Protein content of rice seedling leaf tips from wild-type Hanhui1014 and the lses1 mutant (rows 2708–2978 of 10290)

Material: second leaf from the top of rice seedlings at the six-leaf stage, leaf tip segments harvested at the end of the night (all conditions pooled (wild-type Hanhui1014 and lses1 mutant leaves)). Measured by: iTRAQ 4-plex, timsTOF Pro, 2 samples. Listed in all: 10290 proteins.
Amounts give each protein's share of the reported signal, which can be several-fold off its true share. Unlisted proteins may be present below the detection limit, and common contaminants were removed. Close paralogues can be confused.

2708. A0A0E0HX83 (40S ribosomal protein S18) | 64 ppm
2709. OJ1656_E11.104 (40S ribosomal protein S18 putative expressed) [Q8H590] | 64 ppm
2710. A0A0E0GUV5 (40S ribosomal protein S18) | 64 ppm
2711. OsJ_12934 (40S ribosomal protein S18) [A3ANK5] | 64 ppm
2712. OsI_13875 (40S ribosomal protein S18) [A2XMV2] | 64 ppm
2713. OJ1656_E11.108 (Os07g0173700 protein) [Q8H588] | 64 ppm
2714. OsI_25076 (40S ribosomal protein S18) [A2YIM5] | 64 ppm
2715. A0A0E0HX84 (40S ribosomal protein S18) | 64 ppm
2716. Os02g0189000 (Os02g0189000 protein) [Q6YUV4] | 64 ppm
2717. OsI_06165 (Uncharacterized protein) [A2X1T8] | 64 ppm
2718. A0A0E0G306 (30S ribosomal protein S21, chloroplastic) | 64 ppm
2719. 12 (Peroxiredoxin) [G8JBF3] | 64 ppm
2720. OSJNBa0006A01.21 (OSJNBa0006A01.21 protein) [Q7X6P4] | 64 ppm
2721. Os04g0596300 (OSJNba0093F12.3 protein) [Q0JAJ2] | 64 ppm
2722. OsI_17223 (Uncharacterized protein) [B8ATK2] | 64 ppm
2723. A0A0E0H443 (Uncharacterized protein) | 64 ppm
2724. OsI_10797 (Chorismate synthase) [B8AKA5] | 64 ppm
2725. A0A0E0GJV5 (Chorismate synthase) | 64 ppm
2726. Os03g0254800 (Chorismate synthase) [Q10NY1] | 64 ppm
2727. A0A0E0HUR4 (T-complex protein 1 subunit eta) | 64 ppm
2728. Os04g0504800 (Polyadenylate-binding protein) [Q7F8Y1] | 64 ppm
2729. OsI_16552 (Polyadenylate-binding protein) [B8ARD0] | 64 ppm
2730. OsI_11785 (RRM domain-containing protein) [A2XHA8] | 64 ppm
2731. Os03g0376600 (Os03g0376600 protein) [Q10KP0] | 64 ppm
2732. A0A0E0GMV8 (RRM domain-containing protein) | 64 ppm
2733. A0A0E0GEC7 (Bet v I/Major latex protein domain-containing protein) | 64 ppm
2734. OsI_11187 (Bet v I/Major latex protein domain-containing protein) [A2XFP6] | 64 ppm
2735. Os03g0300400 (Os03g0300400 protein) [Q10MP7] | 64 ppm
2736. Q945E9 (JIOsPR10) | 64 ppm
2737. OSIGBa0113I13.8 (OSIGBa0113I13.8 protein) [Q01KD9] | 64 ppm
2738. OsI_17304 (Plastid lipid-associated protein/fibrillin conserved domain-containing protein) [B8ATU9] | 64 ppm
2739. Os04g0607000 (OSJNBa0035M09.17 protein) [Q7XS47] | 64 ppm
2740. Os05g0200100 (Thioredoxin-like 2, chloroplastic) [Q5TKD8] | 64 ppm
2741. A0A0E0HAU2 (Thioredoxin domain-containing protein) | 64 ppm
2742. A0A0E0HAU1 (Thioredoxin domain-containing protein) | 64 ppm
2743. OsJ_17466 (Thioredoxin domain-containing protein) [B9FIK8] | 64 ppm
2744. OsI_18803 (Thioredoxin domain-containing protein) [A2Y1C0] | 64 ppm
2745. A0A0E0GSK4 (Peptidylprolyl isomerase) | 64 ppm
2746. Os03g0708500 (Peptidylprolyl isomerase) [Q53RK7] | 64 ppm
2747. OsI_13220 (Peptidylprolyl isomerase) [A2XL75] | 64 ppm
2748. A0A0E0GBN1 (VHS domain-containing protein) | 64 ppm
2749. OJ1715_A07.14 (Putative ras-related protein) [Q6ZKZ4] | 63 ppm
2750. OSJNBb0006N15.11 (OSJNBb0006N15.11 protein) [Q7XMI8] | 63 ppm
2751. A0A0E0IJ44 (3-oxoacyl-[acyl-carrier-protein] reductase) | 63 ppm
2752. OsJ_14493 (3-oxoacyl-[acyl-carrier-protein] reductase) [A3AT06] | 63 ppm
2753. A0A0E0I2Z1 (SUMO-activating enzyme subunit) | 63 ppm
2754. OsI_26664 (SUMO-activating enzyme subunit) [B8B839] | 63 ppm
2755. A0A0E0G8H7 (Thioredoxin-like 4, chloroplastic) | 63 ppm
2756. OsI_07725 (Thioredoxin-like 4, chloroplastic) [B8AEC5] | 63 ppm
2757. Os02g0567100 (Thioredoxin-like 4, chloroplastic) [Q6YTI3] | 63 ppm
2758. A0A0E0GI04 (Small ribosomal subunit protein uS10c) | 63 ppm
2759. OsI_19554 (Chlorophyll synthase, chloroplastic) [B8AX06] | 63 ppm
2760. CHLG (Chlorophyll synthase, chloroplastic) [Q5W6H5] | 63 ppm
2761. A4GUA1 (Chlorophyll synthase) | 63 ppm
2762. A0A0E0HD35 (Chlorophyll synthase, chloroplastic) | 63 ppm
2763. Os05g0558900 (Os05g0558900 protein) [Q6AT40] | 63 ppm
2764. OsI_20948 (phenylalanine--tRNA ligase) [B8AWU4] | 63 ppm
2765. A0A0E0HI31 (phenylalanine--tRNA ligase) | 63 ppm
2766. OJ1572_F02.11 (Putative inorganic diphosphatase) [Q6H883] | 63 ppm
2767. A0A0E0G2N2 (H(+)-exporting diphosphatase) | 63 ppm
2768. RHD3 (Protein ROOT HAIR DEFECTIVE 3) [Q0JLS6] | 63 ppm
2769. OsI_02526 (Protein ROOT HAIR DEFECTIVE 3 homolog) [B8AAS8] | 63 ppm
2770. OsJ_02311 (Protein ROOT HAIR DEFECTIVE 3 homolog) [B9EXN4] | 63 ppm
2771. A0A0E0FNF0 (Protein ROOT HAIR DEFECTIVE 3 homolog) | 63 ppm
2772. OsJ_02691 (Uncharacterized protein) [A2ZVM7] | 63 ppm
2773. Os09g0512800 (Os09g0512800 protein) [A0A0P0XQ11] | 63 ppm
2774. A0A0E0IM85 (Uncharacterized protein) | 63 ppm
2775. OsI_32020 (Uncharacterized protein) [B8BDI1] | 63 ppm
2776. A0A0E0H1V3 (N-acetyltransferase domain-containing protein) | 63 ppm
2777. Os04g0465500 (OSJNBb0048E02.11 protein) [Q7XUY6] | 63 ppm
2778. Os08g0266300 (Os08g0266300 protein) [A0A0P0XEB3] | 63 ppm
2779. A0A0E0GM29 (Peptidase M16 N-terminal domain-containing protein) | 63 ppm
2780. LOC_Os03g21810 (Insulinase containing protein expressed) [Q10LS9] | 63 ppm
2781. OsJ_10755 (Uncharacterized protein) [A3AHQ0] | 63 ppm
2782. OsI_11464 (Uncharacterized protein) [A2XGF5] | 63 ppm
2783. A0A0E0GVF4 (Uncharacterized protein) | 62 ppm
2784. ABA2 (Xanthoxin dehydrogenase) [A2XN87] | 62 ppm
2785. Os03g0810800 (Os03g0810800 protein) [Q7XZH5] | 62 ppm
2786. Os03g0807800 (40S ribosomal protein S2 putative expressed) [Q84M35] | 62 ppm
2787. A0A0E0GVC8 (S5 DRBM domain-containing protein) | 62 ppm
2788. OsJ_13042 (S5 DRBM domain-containing protein) [B9F6V9] | 62 ppm
2789. OsI_13996 (S5 DRBM domain-containing protein) [A2XN63] | 62 ppm
2790. OsJ_25788 (K Homology domain-containing protein) [A3BNZ2] | 62 ppm
2791. OsI_27561 (K Homology domain-containing protein) [A2YQJ6] | 62 ppm
2792. A0A0E0I6H7 (K Homology domain-containing protein) | 62 ppm
2793. A0A0E0IBG9 (FAD-binding domain-containing protein) | 62 ppm
2794. ARD4 (Acireductone dioxygenase 4) [Q7XEJ5] | 62 ppm
2795. OsI_05861 (protein-serine/threonine phosphatase) [B8AHS3] | 62 ppm
2796. Os02g0149800 (Probable protein phosphatase 2C 10) [Q67UX7] | 62 ppm
2797. A0A0E0HES6 (protein-serine/threonine phosphatase) | 62 ppm
2798. OsJ_05386 (protein-serine/threonine phosphatase) [B9F2R0] | 62 ppm
2799. LOC_Os03g62790 (Pirin putative expressed) [Q10AP7] | 62 ppm
2800. OSJNBa0032G11.22 (Os03g0845000 protein) [Q75LB9] | 62 ppm
2801. OsI_14296 (Pirin-like protein) [B8AN86] | 62 ppm
2802. A0A0E0GWD2 (Pirin-like protein) | 62 ppm
2803. A0A0E0GWD3 (Pirin-like protein) | 62 ppm
2804. A0A0E0HS33 (Uncharacterized protein) | 62 ppm
2805. Os01g0954000 (Probable NADPH:quinone oxidoreductase 2) [Q941Y8] | 62 ppm
2806. A0A0E0FYY0 (NAD(P)H dehydrogenase (quinone)) | 62 ppm
2807. OsI_05240 (NAD(P)H dehydrogenase (quinone)) [A2WZ70] | 62 ppm
2808. OsJ_14641 (Cytochrome b-c1 complex subunit Rieske mitochondrial) [A3ATF3] | 62 ppm
2809. H0209H04.2 (Cytochrome b-c1 complex subunit Rieske mitochondrial) [Q01L36] | 62 ppm
2810. Os04g0398500 (Cytochrome b-c1 complex subunit Rieske mitochondrial) [Q7XLG4] | 62 ppm
2811. OsI_15723 (Cytochrome b-c1 complex subunit Rieske mitochondrial) [A2XSZ0] | 62 ppm
2812. A0A0E0H040 (Cytochrome b-c1 complex subunit Rieske mitochondrial) | 62 ppm
2813. OsI_30776 (UBC core domain-containing protein) [B8BE14] | 62 ppm
2814. A0A0E0IHL8 (UBC core domain-containing protein) | 62 ppm
2815. Os09g0297100 (Os09g0297100 protein) [Q69TB0] | 62 ppm
2816. A0A0E0GS34 (Uncharacterized protein) | 62 ppm
2817. OsI_13079 (Uncharacterized protein) [B8AQ04] | 62 ppm
2818. OSIGBa0145M07.10 (OSIGBa0145M07.10 protein) [Q01J47] | 61 ppm
2819. OsJ_15478 (Adenosine kinase) [B9FG62] | 61 ppm
2820. OsI_16657 (Adenosine kinase) [B8AS20] | 61 ppm
2821. Os04g0518000 (Os04g0518000 protein) [Q0JBQ0] | 61 ppm
2822. A0A0E0FXZ8 (SLH domain-containing protein) | 61 ppm
2823. OSJNBa0027H09.17 (OSJNBa0027H09.17 protein) [Q7XP22] | 61 ppm
2824. OSIGBa0131J24.5 (OSIGBa0131J24.5 protein) [Q01MT8] | 61 ppm
2825. OsJ_13628 (Protein transport protein Sec24-like) [B9FDF9] | 61 ppm
2826. A0A0E0GXC7 (Protein transport protein Sec24-like) | 61 ppm
2827. OsI_14695 (Protein transport protein Sec24-like) [B8AUL8] | 61 ppm
2828. A0A0E0GXC6 (Protein transport protein Sec24-like) | 61 ppm
2829. Os04g0129500 (Os04g0129500 protein) [Q0JF82] | 61 ppm
2830. FAAH (Fatty acid amide hydrolase) [Q01N44] | 61 ppm
2831. A0A0E0GWZ3 (Amidase domain-containing protein) | 61 ppm
2832. OsI_07862 (Uncharacterized protein) [B8AEP4] | 61 ppm
2833. Os02g0589000 (Os02g0589000 protein) [Q6YY42] | 61 ppm
2834. MT-CYB (Cytochrome b) [P0C524] | 61 ppm
2835. cob (Cytochrome b) [Q8HCN3] | 61 ppm
2836. OsI_09258 (Cytochrome b5 heme-binding domain-containing protein) [A2XAH7] | 61 ppm
2837. A0A0E0GDY9 (Cytochrome b5 heme-binding domain-containing protein) | 61 ppm
2838. Os02g0793700 (Os02g0793700 protein) [A0A0P0VQT9] | 61 ppm
2839. OsJ_08695 (Cytochrome b5 heme-binding domain-containing protein) [B9F3Z5] | 61 ppm
2840. A0A0E0G463 (Glycosyltransferase) | 61 ppm
2841. A0A0E0G945 (glutathione transferase) | 61 ppm
2842. OsI_01962 (glutathione transferase) [A2WQ28] | 61 ppm
2843. GSTF1 (Probable glutathione S-transferase GSTF1) [O65857] | 61 ppm
2844. OsI_23687 (Glycine cleavage system P protein) [A2YEZ0] | 61 ppm
2845. P0429G06.10 (Glycine cleavage system P protein) [Q69X42] | 61 ppm
2846. CDT4 (Protein CADMIUM TOLERANCE 4) [A3A4E0] | 61 ppm
2847. A0A0E0GGZ2 (30S ribosomal protein S4, chloroplastic) | 61 ppm
2848. LOC_Os11g38949 (40S ribosomal protein S9 putative expressed) [Q2R1J7] | 61 ppm
2849. OsI_36650 (40S ribosomal protein S9) [A2ZFU3] | 61 ppm
2850. OsI_10067 (30S ribosomal protein S4, chloroplastic) [B8ANT6] | 61 ppm
2851. Os11g0602500 (Os11g0602500 protein) [A0A0P0Y445] | 61 ppm
2852. A0A0E0GGZ3 (30S ribosomal protein S4, chloroplastic) | 61 ppm
2853. LOC_Os03g05980 (40S ribosomal protein S9 putative expressed) [Q2R1J8] | 61 ppm
2854. OsI_15970 (PsbP C-terminal domain-containing protein) [B8AU11] | 61 ppm
2855. OSIGBa0102D10.5 (OSIGBa0102D10.5 protein) [Q01IY8] | 61 ppm
2856. A0A0E0GUW4 (PITH domain-containing protein) | 61 ppm
2857. A0A0E0I289 (Eukaryotic translation initiation factor 4G) | 61 ppm
2858. D4N2J5 (Eukaryotic translation initiation factor 4g) | 61 ppm
2859. D4N2J6 (Eukaryotic translation initiation factor 4g) | 61 ppm
2860. A0A0E0I288 (Eukaryotic translation initiation factor 4G) | 61 ppm
2861. OsJ_02194 (protein-serine/threonine phosphatase) [B9EXH9] | 61 ppm
2862. A0A0E0FN32 (protein-serine/threonine phosphatase) | 61 ppm
2863. OsI_02395 (protein-serine/threonine phosphatase) [B8AA22] | 61 ppm
2864. OAT (Ornithine aminotransferase, mitochondrial) [Q10G56] | 61 ppm
2865. A0A0E0G4H9 (Ornithine aminotransferase) | 61 ppm
2866. OsJ_11874 (Ornithine aminotransferase) [B9F9X9] | 61 ppm
2867. A0A0E0GKU1 (P-type Ca(2+) transporter) | 61 ppm
2868. OsI_11041 (P-type Ca(2+) transporter) [A2XF96] | 61 ppm
2869. Os03g0281600 (Os03g0281600 protein) [Q0DSY0] | 61 ppm
2870. LOC_Os03g17310 (Calcium-transporting ATPase 4 endoplasmic reticulum-type putative expressed) [Q8H8W1] | 61 ppm
2871. OsI_09435 (Haloacid dehalogenase-like hydrolase domain-containing protein) [A2XB02] | 61 ppm
2872. A0A0E0GET5 (Haloacid dehalogenase-like hydrolase domain-containing protein) | 61 ppm
2873. OsI_25249 (Phosphoacetylglucosamine mutase) [B8B864] | 61 ppm
2874. A0A0E0HXV1 (Phosphoacetylglucosamine mutase) | 61 ppm
2875. A0A0E0HLA3 (ArsA/GET3 Anion-transporting ATPase-like domain-containing protein) | 61 ppm
2876. OJ1118_G04.14 (Putative ATPase) [Q6Z2T4] | 61 ppm
2877. OsJ_08363 (ArsA/GET3 Anion-transporting ATPase-like domain-containing protein) [B9F2Z5] | 61 ppm
2878. OsI_08919 (ArsA/GET3 Anion-transporting ATPase-like domain-containing protein) [B8AIG1] | 61 ppm
2879. A0A0E0FQ99 (CGL160/ATPI domain-containing protein) | 61 ppm
2880. A0A0E0FQA0 (CGL160/ATPI domain-containing protein) | 61 ppm
2881. OsI_34221 (CGL160/ATPI domain-containing protein) [A2Z931] | 61 ppm
2882. A0A0E0FQ98 (CGL160/ATPI domain-containing protein) | 61 ppm
2883. A0A0E0GUJ9 (Ferredoxin--NADP reductase chloroplastic) | 60 ppm
2884. OsJ_03166 (Farnesyl pyrophosphate synthase) [A2ZWZ6] | 60 ppm
2885. OsI_03423 (Farnesyl pyrophosphate synthase) [A2WU73] | 60 ppm
2886. FPPS1 (Farnesyl diphosphate synthase) [O04882] | 60 ppm
2887. A0A0E0FRU0 (Farnesyl pyrophosphate synthase) | 60 ppm
2888. LOC_Os10g30580 (Cell division cycle protein 48 putative expressed) [Q7XE16] | 60 ppm
2889. OsI_24259 (P-type ATPase A domain-containing protein) [B8B1T9] | 60 ppm
2890. A0A0E0HUS6 (P-type ATPase A domain-containing protein) | 60 ppm
2891. A0A0E0GA04 (Uncharacterized protein) | 60 ppm
2892. OsI_08158 (Uncharacterized protein) [A2X7G8] | 60 ppm
2893. LOC_Os12g35040 (Metalloenzyme superfamily protein expressed) [Q2QPB6] | 60 ppm
2894. LOC_Os12g35040.1 (2 3-bisphosphoglycerate-independent phosphoglycerate mutase) [A0A0B4U260] | 60 ppm
2895. A0A0E0FNX4 (Metalloenzyme domain-containing protein) | 60 ppm
2896. OsI_38597 (Metalloenzyme domain-containing protein) [A2ZL97] | 60 ppm
2897. OSJNBa0057L21.3 (Chloroplast chaperonin 10 putative expressed) [Q7XC09] | 60 ppm
2898. A0A0E0IWM8 (CHL-CPN10) | 60 ppm
2899. OsI_34694 (Uncharacterized protein) [B8BIB2] | 60 ppm
2900. OsJ_32502 (Uncharacterized protein) [B9G727] | 60 ppm
2901. Os02g0596000 (Os02g0596000 protein) [Q6ZI49] | 60 ppm
2902. OsI_07903 (Rhodanese domain-containing protein) [B8AER2] | 60 ppm
2903. eif(iso)4g (Putative eukaryotic translation initiation factor 4 gamma) [Q1MSJ3] | 60 ppm
2904. RPL7A-2 (Large ribosomal subunit protein eL8y) [P0DKK7] | 60 ppm
2905. A0A0E0IAA7 (60S ribosomal protein L7a) | 60 ppm
2906. RPL7A-1 (Large ribosomal subunit protein eL8z) [P35685] | 60 ppm
2907. A0A0E0IM55 (60S ribosomal protein L7a) | 60 ppm
2908. OsJ_26890 (60S ribosomal protein L7a) [B9G0B4] | 60 ppm
2909. OsI_28791 (60S ribosomal protein L7a) [A2Z2X9] | 60 ppm
2910. OsI_14093 (NEDD8-activating enzyme E1 regulatory subunit) [B8AMB2] | 60 ppm
2911. OsI_06495 (Peroxidase) [A2X2T0] | 59 ppm
2912. prx27 (Peroxidase) [Q6EUS1] | 59 ppm
2913. RTRXH2 (Thioredoxin) [Q9FRT3] | 59 ppm
2914. OsI_20562 (Thioredoxin) [B8AZS6] | 59 ppm
2915. Os05g0508500 (Thioredoxin) [Q6L4X5] | 59 ppm
2916. A0A0E0IWK6 (K Homology domain-containing protein) | 59 ppm
2917. Os10g0564000 (KH domain-containing protein putative expressed) [Q7XC34] | 59 ppm
2918. OsI_34673 (K Homology domain-containing protein) [A2ZAB0] | 59 ppm
2919. OsI_21278 (glycine--tRNA ligase) [B8B198] | 59 ppm
2920. Os06g0103600 (Os06g0103600 protein) [Q5VRH2] | 59 ppm
2921. Os03g0648900 (Os03g0648900 protein) [Q0DPZ3] | 59 ppm
2922. OsJ_11914 (5'-nucleotidase) [B9FA20] | 59 ppm
2923. Os03g0297100 (40S ribosomal protein S7) [Q10MS5] | 59 ppm
2924. A0A0E0GL84 (40S ribosomal protein S7) | 59 ppm
2925. A0A0E0GL83 (40S ribosomal protein S7) | 59 ppm
2926. OsI_11158 (40S ribosomal protein S7) [A2XFL9] | 59 ppm
2927. OsI_11157 (40S ribosomal protein S7) [A2XFL8] | 59 ppm
2928. LOC_Os03g18580 (40S ribosomal protein S7) [Q10MS4] | 59 ppm
2929. A0A0E0GL87 (40S ribosomal protein S7) | 59 ppm
2930. ACC1 (Acetyl-CoA carboxylase 1) [Q8S6N5] | 59 ppm
2931. A0A0E0IR44 (Uncharacterized protein) | 59 ppm
2932. Os10g0511400 (Os10g0511400 protein) [Q7XCY0] | 59 ppm
2933. TOM20 (Probable mitochondrial import receptor subunit TOM20) [A2WYG9] | 59 ppm
2934. A0A0E0GUA2 (Small ribosomal subunit protein uS9c) | 59 ppm
2935. OsJ_12727 (Small ribosomal subunit protein uS9c) [B9F5W8] | 59 ppm
2936. rps9 (30S ribosomal protein S9 chloroplast putative expressed) [Q9XJ28] | 59 ppm
2937. OsI_13671 (Small ribosomal subunit protein uS9c) [A2XMC2] | 59 ppm
2938. OsI_18123 (V-type proton ATPase proteolipid subunit) [A2XZH0] | 59 ppm
2939. Os12g0168900 (V-type proton ATPase proteolipid subunit) [Q0IPT8] | 59 ppm
2940. A0A0E0J791 (V-type proton ATPase proteolipid subunit) | 59 ppm
2941. VATP-P1 (V-type proton ATPase 16 kDa proteolipid subunit) [A2ZBW5] | 59 ppm
2942. A0A0E0IYR0 (V-type proton ATPase proteolipid subunit) | 59 ppm
2943. A0A0E0G7Y3 (V-type proton ATPase proteolipid subunit) | 59 ppm
2944. OsI_07608 (V-type proton ATPase proteolipid subunit) [B8AJD5] | 59 ppm
2945. Os02g0550100 (V-type proton ATPase proteolipid subunit) [Q6Z0Z9] | 59 ppm
2946. LOC_Os11g06890 (V-type proton ATPase proteolipid subunit) [H2KVY4] | 59 ppm
2947. LOC_Os12g07140 (V-type proton ATPase proteolipid subunit) [Q2QX54] | 59 ppm
2948. Os05g0106100 (V-type proton ATPase proteolipid subunit) [Q65XI1] | 59 ppm
2949. A0A0E0H8D6 (V-type proton ATPase proteolipid subunit) | 59 ppm
2950. OsI_37615 (V-type proton ATPase proteolipid subunit) [A2ZIG7] | 59 ppm
2951. 4CLL5 (4-coumarate--CoA ligase-like 5) [Q7F1X5] | 59 ppm
2952. OsJ_04437 (4-coumarate--CoA ligase) [B9EVE6] | 59 ppm
2953. A0A0E0G056 (Peptidylprolyl isomerase) | 58 ppm
2954. A0A0E0G055 (Peptidylprolyl isomerase) | 58 ppm
2955. Os02g0117600 (Peptidylprolyl isomerase) [Q0E4I6] | 58 ppm
2956. OsI_05592 (Peptidylprolyl isomerase) [B8AGI3] | 58 ppm
2957. A0A0E0G058 (Peptidylprolyl isomerase) | 58 ppm
2958. A0A0E0FR19 (Survival protein SurE-like phosphatase/nucleotidase domain-containing protein) | 58 ppm
2959. A0A0E0HM58 (3-oxoacyl-[acyl-carrier-protein] synthase) | 58 ppm
2960. OsJ_20447 (3-oxoacyl-[acyl-carrier-protein] synthase) [A3B999] | 58 ppm
2961. Os06g0196600 (3-oxoacyl-[acyl-carrier-protein] synthase) [Q69YA2] | 58 ppm
2962. A0A0E0J9P5 (Cytosol aminopeptidase domain-containing protein) | 58 ppm
2963. OsI_38175 (Cytosol aminopeptidase domain-containing protein) [A2ZK22] | 58 ppm
2964. OsI_21172 (Uncharacterized protein) [A2Y804] | 58 ppm
2965. A0A0E0GTC9 (Mitochondrial carrier protein) | 58 ppm
2966. Os05g0585900 (Os05g0585900 protein) [Q6I583] | 58 ppm
2967. A0A0E0I3R1 (Nucleoside diphosphate kinase) | 58 ppm
2968. A0A0E0I3R2 (Nucleoside diphosphate kinase) | 58 ppm
2969. ETFB (Electron transfer flavoprotein subunit beta, mitochondrial) [A2XQV4] | 58 ppm
2970. A0A0E0FL67 (Electron transfer flavoprotein subunit beta) | 58 ppm
2971. A0A0E0IPQ3 (Tryptophan synthase beta chain-like PALP domain-containing protein) | 57 ppm
2972. Os03g0367000 (Peptidylprolyl isomerase) [Q10KX6] | 57 ppm
2973. OsI_11710 (Peptidylprolyl isomerase) [B8AQ71] | 57 ppm
2974. A0A0E0G7R2 (Iron-sulfur cluster biosynthesis family protein) | 57 ppm
2975. Os02g0533000 (Os02g0533000 protein) [A0A0P0VK15] | 57 ppm
2976. A0A0E0H295 (MI domain-containing protein) | 57 ppm
2977. OsI_16357 (MI domain-containing protein) [A2XUS0] | 57 ppm
2978. H0525D09.11 (H0525D09.11 protein) [Q01JV4] | 57 ppm